Title: VIT_10s0003g02890 (Chlorophyll a-b binding protein, chloroplastic), Vitis vinifera

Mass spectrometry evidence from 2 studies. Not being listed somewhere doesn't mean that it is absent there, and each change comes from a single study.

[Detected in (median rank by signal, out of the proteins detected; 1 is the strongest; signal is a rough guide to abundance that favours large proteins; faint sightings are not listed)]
- young leaf (Vitis vinifera with Grapevine red blotch virus) | #17 of 2400 (1 study)
- young leaf | #18 of 2400 (1 study)
- berry mesocarp | #17 of 1400 (1 study)
- leaf (Vitis vinifera with Grapevine red blotch virus) | #65 of 3000 (1 study)
- leaf | #76 of 2900 (1 study)
- leaf petiole | #140 of 3900 (1 study)
- leaf petiole (Vitis vinifera with Grapevine red blotch virus) | #170 of 4000 (1 study)

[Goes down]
- post-veraison vs pre-veraison — berry mesocarp of Niagara Rosada grapevine — 6.2x (n=3)
- post-veraison vs veraison — berry mesocarp of Niagara Rosada grapevine — 4.1x (n=3)